== Lincomycin versus untreated wild-type Col-0 Arabidopsis thaliana seedlings [1-281 of 844] ==

Arabidopsis thaliana Col-0 seedlings were grown for 6 days on Murashige and Skoog agar with 2% sucrose, either with 550 µM lincomycin or without it. Whole seedlings were compared by label-free proteomics. Lincomycin inhibits translation on plastid ribosomes, which blocks chloroplast biogenesis and triggers retrograde signals from the plastid to the nucleus. Lincomycin-grown seedlings do not green.

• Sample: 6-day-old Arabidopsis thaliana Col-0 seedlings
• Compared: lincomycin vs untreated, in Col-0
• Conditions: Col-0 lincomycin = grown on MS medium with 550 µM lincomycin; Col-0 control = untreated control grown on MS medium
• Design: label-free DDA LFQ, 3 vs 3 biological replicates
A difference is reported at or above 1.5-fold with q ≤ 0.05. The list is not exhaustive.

Of 2916 proteins compared, 279 were higher and 565 lower in “Col-0 lincomycin” than in “Col-0 control”.

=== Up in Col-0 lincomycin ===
gene,description,fold change,consistent replicates,q
RD22,BURP domain protein RD22,16x,3/3,0.002
At3g62400/At2g47380/At5g61310,Cytochrome c oxidase subunit 5C-2,11x,3/3,0.001
At4g00585,Transmembrane protein,8.9x,3/3,0.002
CKL8/CKL13,Casein kinase 1-like protein 8,8.4x,3/3,0.01
TIM8,Mitochondrial import inner membrane translocase subunit TIM8,6.6x,3/3,0.0003
At1g60690,Probable aldo-keto reductase 3,6.1x,3/3,0.008
At3g14220,GDSL esterase/lipase At3g14220,5.2x,3/3,0.0002
At1g76200,NADH dehydrogenase [ubiquinone] 1 beta subcomplex subunit 2,5.1x,3/3,0.003
PYRD,"Dihydroorotate dehydrogenase (quinone), mitochondrial",4.7x,3/3,0.0003
FER1,"Ferritin-1, chloroplastic",4.5x,3/3,0.0006
CSD1,Superoxide dismutase [Cu-Zn] 1,4.5x,3/3,9e-05
ABR,AT3g02480/F16B3_11,4.2x,3/3,0.03
HIRD11,Dehydrin HIRD11,4.1x,3/3,0.0006
At4g23680,AT4g23680/F9D16_150,4.1x,3/3,6e-05
HEL,Hevein-like preproprotein,3.9x,3/3,0.002
MLP28,MLP-like protein 28,3.6x,3/3,0.006
At4g25140,Oleosin 18.5 kDa,3.5x,3/3,0.004
SCPL49,Serine carboxypeptidase-like 49,3.4x,3/3,0.004
ACX2,"Acyl-coenzyme A oxidase 2, peroxisomal",3.4x,3/3,0.0006
At3g28300/At3g28290,UPF0496 protein At3g28300,3.3x,3/3,0.0004
RTNLB3,Reticulon-like protein B3,3.3x,3/3,0.004
NIFS1,"Cysteine desulfurase, mitochondrial",3.3x,3/3,0.0003
PHOS34,Universal stress protein PHOS34,3.2x,3/3,0.0001
MLP423,MLP-like protein 423,3.2x,3/3,0.0002
ATUSP,AT3g53990,3.1x,3/3,0.0006
At5g15810,tRNA (guanine(26)-N(2))-dimethyltransferase 1,3.1x,3/3,0.02
CATHB3,Cathepsin B-like protease 3,3.1x,3/3,0.001
PRF3,Profilin-3,3.1x,3/3,0.02
LTP2,Non-specific lipid-transfer protein 2,3.1x,3/3,0.009
TIM9,Mitochondrial import inner membrane translocase subunit TIM9,3x,3/3,0.001
At4g23670,AT4G23670 protein,3x,3/3,4e-06
CAD9,Probable cinnamyl alcohol dehydrogenase 9,3x,3/3,0.0001
VHA-G2,V-type proton ATPase subunit G2,3x,3/3,0.02
CHS,Chalcone synthase,3x,3/3,0.004
CSN5A,COP9 signalosome complex subunit 5a,3x,3/3,0.004
MP3,Probable steroid-binding protein 3,3x,3/3,0.001
GASA14,Gibberellin-regulated protein 14,3x,3/3,0.02
TRX2,Thioredoxin H2,2.9x,3/3,0.005
RPL8A,Large ribosomal subunit protein uL2z,2.9x,3/3,0.0001
ATR1,NADPH--cytochrome P450 reductase 1,2.8x,3/3,0.006
CBP1,At2g28790,2.8x,3/3,0.002
F10K1.21,F10K1.21 protein,2.7x,3/3,0.02
At1g16560,Post-GPI attachment to proteins factor 3,2.7x,2/2,0.04
At5g08300,"Succinate--CoA ligase [ADP-forming] subunit alpha-1, mitochondrial",2.7x,3/3,8e-05
RPS29A,Small ribosomal subunit protein uS14z/uS14y/uS14x,2.7x,3/3,0.0008
CSP4,Cold shock domain-containing protein 4,2.7x,3/3,0.01
At2g44790,Uclacyanin-2,2.7x,3/3,0.002
F18E5.190,Organic solute transporter ostalpha protein (DUF300),2.6x,3/3,0.02
PER22,Peroxidase 22,2.6x,3/3,0.0004
VSR1,Vacuolar-sorting receptor 1,2.6x,3/3,0.02
MKP11.4,Endoplasmic reticulum transmembrane protein,2.6x,3/3,0.01
PBP2,PYK10-binding protein 2,2.6x,3/3,0.005
At1g05320,Uncharacterized protein At1g05320,2.6x,2/2,0.05
MLP1,At1g14950/F10B6_18,2.6x,3/3,0.003
MPA24.10,"2-oxoglutarate dehydrogenase, mitochondrial",2.6x,3/3,0.002
At1g29470,Probable methyltransferase PMT24,2.6x,3/3,0.0007
RPS21B,Small ribosomal subunit protein eS21z,2.6x,2/2,0.006
At1g04780,Ankyrin repeat family protein,2.5x,3/3,0.04
DIR20,Dirigent protein 20,2.5x,3/3,0.0006
MES3,Methylesterase 3,2.5x,3/3,0.004
GPT1/GPT2,"Glucose-6-phosphate/phosphate translocator 1, chloroplastic",2.5x,3/3,0.01
At2g43610,Endochitinase At2g43610,2.5x,3/3,0.002
HDT1,Histone deacetylase HDT1,2.5x,3/3,0.001
OVA9,"Glutamine--tRNA ligase, cytoplasmic",2.5x,3/3,0.001
BRO1,Vacuolar-sorting protein BRO1,2.5x,3/3,0.01
TGG2,Myrosinase 2,2.5x,3/3,0.05
PER34,Peroxidase 34,2.5x,3/3,0.001
CYS1,Cysteine proteinase inhibitor 1,2.4x,3/3,0.006
MDH2,"Malate dehydrogenase 2, cytoplasmic",2.4x,3/3,0.04
PER39,Peroxidase 39,2.4x,3/3,0.001
At3g26450,"Major latex protein, putative",2.4x,3/3,0.0005
PAP10,Purple acid phosphatase 10,2.4x,3/3,0.002
MLP43,MLP-like protein 43,2.4x,3/3,0.001
At1g04040,At1g04040/F21M11_2,2.4x,3/3,0.0005
LOX1,Linoleate 9S-lipoxygenase 1,2.4x,3/3,0.0001
AXX17_At2g19730,Small ribosomal subunit protein uS17 N-terminal domain-containing protein,2.4x,3/3,0.008
ANN2,Annexin D2,2.3x,3/3,0.0003
GSTF6,Glutathione S-transferase F6,2.3x,3/3,0.0002
ANN1,Annexin D1,2.3x,3/3,0.0001
SEC13A,Protein transport protein SEC13 homolog A,2.3x,3/3,0.02
SYP22,Syntaxin-22,2.3x,3/3,0.02
F3H,"Naringenin,2-oxoglutarate 3-dioxygenase",2.3x,3/3,0.02
At3g22850,Aluminum induced protein with YGL and LRDR motifs,2.3x,3/3,0.001
T24C20_20,AT3G48140 protein,2.3x,3/3,0.01
NADP-ME4,"NADP-dependent malic enzyme 4, chloroplastic",2.3x,3/3,0.003
GASA4,Gibberellin-regulated protein 4,2.3x,3/3,0.005
At5g12110,Elongation factor 1-beta 1,2.3x,3/3,0.003
At5g01750,Protein LURP-one-related 15,2.3x,3/3,0.05
GAD1,Glutamate decarboxylase 1,2.3x,3/3,0.001
MLP329,MLP-like protein 329,2.2x,3/3,0.003
At3g03100,Probable NADH dehydrogenase [ubiquinone] 1 alpha subcomplex subunit 12,2.2x,3/3,0.02
RICE1,Protein RISC-INTERACTING CLEARING 3'-5' EXORIBONUCLEASE 1,2.2x,3/3,0.003
UREG,Urease accessory protein G,2.2x,3/3,0.002
dl3740c,HSR201-like protein,2.2x,3/3,0.008

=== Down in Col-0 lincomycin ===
gene,protein name,fold change,consistent replicates,q
RBCS-1B,"Ribulose bisphosphate carboxylase small subunit 1B, chloroplastic",4400x,3/3,4e-08
psaA,Photosystem I P700 chlorophyll a apoprotein A1,4400x,3/3,6e-07
PSAF,"Photosystem I reaction center subunit III, chloroplastic",2400x,3/3,4e-06
BCA1,"Beta carbonic anhydrase 1, chloroplastic",2100x,3/3,2e-07
rps3,Small ribosomal subunit protein uS3c,1600x,3/3,5e-08
petA,Cytochrome f,1500x,2/2,2e-06
psbA,Photosystem II protein D1,1400x,2/2,6e-05
PSBQ2,"Oxygen-evolving enhancer protein 3-2, chloroplastic",1300x,3/3,6e-07
ATPD,"ATP synthase subunit delta, chloroplastic",990x,3/3,4e-08
psaD1/PSAD2,"Photosystem I reaction center subunit II-1, chloroplastic",980x,3/3,3e-08
psbE,Cytochrome b559 subunit alpha,820x,2/2,3e-06
LHCA4,"Chlorophyll a-b binding protein 4, chloroplastic",710x,3/3,4e-08
psbB,Photosystem II CP47 reaction center protein,680x,3/3,0.0003
LHCA3,"Photosystem I chlorophyll a/b-binding protein 3-1, chloroplastic",600x,3/3,3e-07
PSAE1,"Photosystem I reaction center subunit IV A, chloroplastic",520x,3/3,2e-07
PSAL,"Photosystem I reaction center subunit XI, chloroplastic",500x,2/2,1e-06
LHCB4.2,"Chlorophyll a-b binding protein CP29.2, chloroplastic",450x,3/3,2e-08
LHCB3,"Chlorophyll a-b binding protein 3, chloroplastic",450x,3/3,3e-07
PDE334,AT4g32260/F10M6_100,360x,3/3,1e-06
PSBQ1,"Oxygen-evolving enhancer protein 3-1, chloroplastic",320x,3/3,4e-08
LHCB4.1,"Chlorophyll a-b binding protein CP29.1, chloroplastic",310x,3/3,9e-08
atpA,"ATP synthase subunit alpha, chloroplastic",290x,3/3,1e-05
AXX17_At1g16590,"Chlorophyll a-b binding protein, chloroplastic",230x,3/3,1e-05
LOX2,"Lipoxygenase 2, chloroplastic",230x,3/3,2e-07
psbC,Photosystem II CP43 reaction center protein,200x,3/3,2e-05
PTAC16,"Protein PLASTID TRANSCRIPTIONALLY ACTIVE 16, chloroplastic",200x,3/3,6e-07
LHCA1,"Chlorophyll a-b binding protein 6, chloroplastic",190x,3/3,2e-06
TL29,"Thylakoid lumenal 29 kDa protein, chloroplastic",190x,3/3,4e-07
RBCS-3B/RBCS-2B,"Ribulose bisphosphate carboxylase small subunit 3B, chloroplastic",170x,3/3,6e-07
rbcL,Ribulose bisphosphate carboxylase large chain,150x,3/3,3e-06
atpB,"ATP synthase subunit beta, chloroplastic",140x,3/3,2e-08
LHCA2,"Photosystem I chlorophyll a/b-binding protein 2, chloroplastic",130x,2/2,0.0006
rps5,Small ribosomal subunit protein uS5c,130x,3/3,1e-05
PSBO2,"Oxygen-evolving enhancer protein 1-2, chloroplastic",130x,2/2,1e-05
LFNR2,"Ferredoxin--NADP reductase, leaf isozyme 2, chloroplastic",120x,3/3,4e-07
CHLM,"Magnesium protoporphyrin IX methyltransferase, chloroplastic",120x,2/2,9e-06
PSBS,"Photosystem II 22 kDa protein, chloroplastic",120x,3/3,4e-08
CFBP1,"Fructose-1,6-bisphosphatase 1, chloroplastic",110x,3/3,6e-07
RPL9,Large ribosomal subunit protein bL9c,110x,2/2,6e-07
RPS17,Small ribosomal subunit protein uS17c,100x,3/3,4e-07
RBCS-1A,"Ribulose bisphosphate carboxylase small subunit 1A, chloroplastic",99x,3/3,7e-07
RPS9,Small ribosomal subunit protein uS9c,98x,2/2,0.006
RPL17,Large ribosomal subunit protein bL17c,94x,2/2,3e-05
RPL5,Large ribosomal subunit protein uL5c,92x,3/3,5e-08
HCF244,"Protein HIGH CHLOROPHYLL FLUORESCENCE PHENOTYPE 244, chloroplastic",91x,3/3,3e-07
F13I12.120,Thylakoid soluble phosphoprotein,90x,2/2,2e-05
At1g32060,"Phosphoribulokinase, chloroplastic",89x,3/3,2e-07
HCF136,"Photosystem II stability/assembly factor HCF136, chloroplastic",87x,3/3,2e-07
CSP41B,"Chloroplast stem-loop binding protein of 41 kDa b, chloroplastic",85x,3/3,2e-06
CSP41A,"Chloroplast stem-loop binding protein of 41 kDa a, chloroplastic",77x,3/3,1e-07
atpF,"ATP synthase subunit b, chloroplastic",73x,2/2,4e-06
At4g02530,"Thylakoid lumenal 16.5 kDa protein, chloroplastic",71x,3/3,1e-06
At1g54780,"UPF0603 protein At1g54780, chloroplastic",70x,3/3,2e-07
RPL31,Large ribosomal subunit protein bL31c,69x,3/3,3e-07
rpl2-A,Large ribosomal subunit protein uL2cz/uL2cy,69x,3/3,8e-06
RPL15,Large ribosomal subunit protein uL15c,69x,3/3,2e-07
STR4,"Rhodanese-like domain-containing protein 4, chloroplastic",69x,3/3,8e-07
LHCB2.1/LHCB2.2/LHCB2.4,"Chlorophyll a-b binding protein 2.1, chloroplastic",67x,3/3,6e-07
RPL6,Large ribosomal subunit protein uL6c,60x,3/3,2e-05
ATPC1,"ATP synthase gamma chain 1, chloroplastic",60x,3/3,2e-07
AGT1,Serine--glyoxylate aminotransferase,60x,3/3,5e-05
rpl14,Large ribosomal subunit protein uL14c,59x,3/3,6e-07
LHCB5,"Chlorophyll a-b binding protein CP26, chloroplastic",59x,3/3,3e-08
RPL21,Large ribosomal subunit protein bL21c,58x,2/2,3e-05
GAPA2,"Glyceraldehyde-3-phosphate dehydrogenase GAPA2, chloroplastic",54x,3/3,1e-06
PGLP1B/PGLP1A,"Phosphoglycolate phosphatase 1B, chloroplastic",46x,3/3,1e-07
STR9,"Rhodanese-like domain-containing protein 9, chloroplastic",44x,2/2,4e-06
LHB1B1,"Chlorophyll a-b binding protein, chloroplastic",44x,3/3,6e-07
petC,"Cytochrome b6-f complex iron-sulfur subunit, chloroplastic",40x,3/3,0.0002
BCA2,"Beta carbonic anhydrase 2, chloroplastic",39x,3/3,2e-07
RPL27,Large ribosomal subunit protein bL27c,37x,3/3,0.0001
PSBP1,"Oxygen-evolving enhancer protein 2-1, chloroplastic",36x,3/3,0.0004
PORB,"Protochlorophyllide reductase B, chloroplastic",36x,3/3,5e-08
GLYK,"D-glycerate 3-kinase, chloroplastic",35x,3/3,2e-07
MFP1,MAR-binding filament-like protein 1,34x,3/3,3e-06
FTSH5,"ATP-dependent zinc metalloprotease FTSH 5, chloroplastic",33x,3/3,1e-06
RPL3A,Large ribosomal subunit protein uL3c,33x,3/3,2e-05
PAP8,"Probable plastid-lipid-associated protein 8, chloroplastic",32x,3/3,8e-07
REC1,Protein REDUCED CHLOROPLAST COVERAGE 1,31x,3/3,6e-06
ESM1,GDSL esterase/lipase ESM1,30x,3/3,2e-06
RPL4,Large ribosomal subunit protein uL4c,29x,3/3,1e-06
RPS16-1,Small ribosomal subunit protein bS16cy,27x,2/2,3e-05
RPS1,Small ribosomal subunit protein bS1c,26x,3/3,4e-06
RPL10,Large ribosomal subunit protein uL10c,26x,3/3,3e-06
PRXQ,"Peroxiredoxin Q, chloroplastic",26x,3/3,8e-07
EMB86,"Alanine--tRNA ligase, chloroplastic/mitochondrial",25x,3/3,0.0003
PSB33,Rieske (2Fe-2S) domain-containing protein,25x,3/3,1e-05
At5g14910,AT5g14910/F2G14_30,25x,3/3,0.0001
CGLD11,Uncharacterized protein,24x,3/3,2e-06
PSBO1,"Oxygen-evolving enhancer protein 1-1, chloroplastic",24x,3/3,2e-07
SCY1,"Preprotein translocase subunit SCY1, chloroplastic",23x,2/2,0.004
At5g51010,Rubredoxin-like superfamily protein,23x,3/3,4e-05
At1g17220,"Translation initiation factor IF-2, chloroplastic",22x,3/3,0.0002
At1g01080,At1g01080/T25K16_7,22x,2/2,2e-05
GAPA1,"Glyceraldehyde-3-phosphate dehydrogenase GAPA1, chloroplastic",22x,3/3,2e-07

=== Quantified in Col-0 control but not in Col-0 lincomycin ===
symbol,protein,replicates detected
psaB,Photosystem I P700 chlorophyll a apoprotein A2,3/3
PSAN,"Photosystem I reaction center subunit N, chloroplastic",3/3
psbH,Photosystem II reaction center protein H,3/3
psbD,Photosystem II D2 protein,3/3
atpE,"ATP synthase epsilon chain, chloroplastic",3/3
RPS20,Small ribosomal subunit protein bS20c,3/3
PSBR,"Photosystem II 10 kDa polypeptide, chloroplastic",3/3
rps4,Small ribosomal subunit protein uS4c,3/3
LHCB1.3,"Chlorophyll a-b binding protein 1, chloroplastic",3/3
PSAG,"Photosystem I reaction center subunit V, chloroplastic",3/3
rps12-A,Small ribosomal subunit protein uS12cz/uS12cy,3/3
PSAE2,"Photosystem I reaction center subunit IV B, chloroplastic",3/3
At1g68590,Small ribosomal subunit protein cS23z,3/3
PSB27-1,"Photosystem II repair protein PSB27-H1, chloroplastic",3/3
OEP6,At3g63160,3/3
rps15,Small ribosomal subunit protein uS15c,3/3
FBA5,"Fructose-bisphosphate aldolase 5, cytosolic",3/3
PSRP5,Large ribosomal subunit protein cL37,3/3
TGH,G patch domain-containing protein TGH,3/3
PGRL1A,"PGR5-like protein 1A, chloroplastic",3/3
rpoA,DNA-directed RNA polymerase subunit alpha,3/3
At5g24490,30S ribosomal protein,3/3
FIP,AT5g02160,3/3
rpl20,Large ribosomal subunit protein bL20c,3/3
RPL28,Large ribosomal subunit protein bL28c,3/3
atpI,"ATP synthase subunit a, chloroplastic",3/3
RIQ2,"Transmembrane protein, putative (DUF1118)",3/3
rps18,Small ribosomal subunit protein bS18c,3/3
rps11,Small ribosomal subunit protein uS11c,3/3
rpl23-A,Large ribosomal subunit protein uL23cz/uL23cy,3/3
F6D8.27,F6D8.27 protein,3/3
RPS31,Small ribosomal subunit protein bTHXc,3/3
rps14,Small ribosomal subunit protein uS14c,3/3
rpoC2,DNA-directed RNA polymerase subunit beta'',3/3
PSB28,"Photosystem II reaction center PSB28 protein, chloroplastic",3/3
ndhH,"NAD(P)H-quinone oxidoreductase subunit H, chloroplastic",3/3
FKBP16-4,"Peptidyl-prolyl cis-trans isomerase FKBP16-4, chloroplastic",3/3
PPL1,"PsbP-like protein 1, chloroplastic",3/3
HCF173,"Protein HIGH CHLOROPHYLL FLUORESCENCE PHENOTYPE 173, chloroplastic",3/3
ycf4,Photosystem I assembly protein Ycf4,3/3
PAP12,"Probable plastid-lipid-associated protein 12, chloroplastic",3/3
AOC2,"Allene oxide cyclase 2, chloroplastic",3/3
TL17,"Thylakoid lumenal 17.4 kDa protein, chloroplastic",3/3
PPD5,"PsbP domain-containing protein 5, chloroplastic",3/3
FTSH1,"ATP-dependent zinc metalloprotease FTSH 1, chloroplastic",3/3
SKL2,"Probable inactive shikimate kinase like 2, chloroplastic",3/3
MIF21.11,indole-3-glycerol-phosphate synthase,3/3
At1g54500,At1g54500/F20D21_31,3/3
rpoB,DNA-directed RNA polymerase subunit beta,3/3
LSMT-L,"[Fructose-bisphosphate aldolase]-lysine N-methyltransferase, chloroplastic",3/3
CCB1,"Protein COFACTOR ASSEMBLY OF COMPLEX C SUBUNIT B CCB1, chloroplastic",3/3
LTD,Protein LHCP TRANSLOCATION DEFECT,3/3
PIP,Proline iminopeptidase,3/3
ROQH,At4g31530,3/3
ndhI,"NAD(P)H-quinone oxidoreductase subunit I, chloroplastic",3/3
At4g39970,Haloacid dehalogenase-like hydrolase domain-containing protein At4g39970,3/3
BAM3,"Beta-amylase 3, chloroplastic",3/3
F8F6_90,Emb|CAB85508.1,3/3
At1g21500,AT1G21500 protein,3/3
CRR6,"Protein CHLORORESPIRATORY REDUCTION 6, chloroplastic",3/3
NEET,CDGSH iron-sulfur domain-containing protein NEET,3/3
At1g70820,"phosphoglucomutase (alpha-D-glucose-1,6-bisphosphate-dependent)",3/3
ndhU,"NAD(P)H-quinone oxidoreductase subunit U, chloroplastic",3/3
Mge2,"GrpE protein homolog 2, mitochondrial",3/3
FLAP1,"FLUCTUATING-LIGHT-ACCLIMATION protein 1, chloroplastic",3/3
T18D12_110,Initiation factor 4F subunit (DUF1350),3/3
At2g44920,"Thylakoid lumenal 15 kDa protein 1, chloroplastic",3/3
rpoC1,DNA-directed RNA polymerase subunit beta',3/3
REC3,Protein REDUCED CHLOROPLAST COVERAGE 3,3/3
RP1,"Pyruvate, phosphate dikinase regulatory protein 1, chloroplastic",3/3
FKBP17-2,"Peptidyl-prolyl cis-trans isomerase FKBP17-2, chloroplastic",3/3
PNSL3,"Photosynthetic NDH subunit of lumenal location 3, chloroplastic",3/3
GSTL2,"Glutathione S-transferase L2, chloroplastic",3/3
At2g26340,Expressed protein,3/3
At2g21960,Expressed protein,3/3
PSA3,"Photosystem I assembly factor PSA3, chloroplastic",3/3
CLD1,Alpha/beta-Hydrolases superfamily protein,3/3
ycf3,Photosystem I assembly protein Ycf3,3/3
PGDH3,"D-3-phosphoglycerate dehydrogenase 3, chloroplastic",3/3
AXX17_At3g32040,Uncharacterized protein,3/3
TIC56,"Protein TIC 56, chloroplastic",3/3
KEA1,"K(+) efflux antiporter 1, chloroplastic",3/3
LHCB4.3,"Chlorophyll a-b binding protein CP29.3, chloroplastic",3/3
MNJ8.18,AT5g37360/MNJ8_150,3/3
At4g28706,At4g29227,3/3
STN8,"Serine/threonine-protein kinase STN8, chloroplastic",3/3
At5g02940,Putative ion channel POLLUX-like 1,3/3
F24G16.250,"Nucleic acid-binding, OB-fold-like protein",3/3
MEE13.8,P-loop containing nucleoside triphosphate hydrolases superfamily protein,3/3
F11F12.19,F11F12.19 protein,3/3
UBA2C,UBP1-associated protein 2C,3/3
At1g72640,NAD(P)-binding Rossmann-fold superfamily protein,3/3

Losses are concentrated in the photosynthetic machinery: photosystem cores and antennae, cytochrome f, chloroplast ATP synthase, Rubisco small subunit and plastid ribosomal proteins. These include nucleus-encoded proteins, consistent with retrograde repression of nuclear photosynthesis genes. Gains include mitochondrial respiratory and import proteins (COX5C, an NADH dehydrogenase subunit, TIM8), stress proteins such as dehydrins and universal stress proteins, and an oleosin, in line with a shift towards respiration and stress responses in seedlings without functional chloroplasts.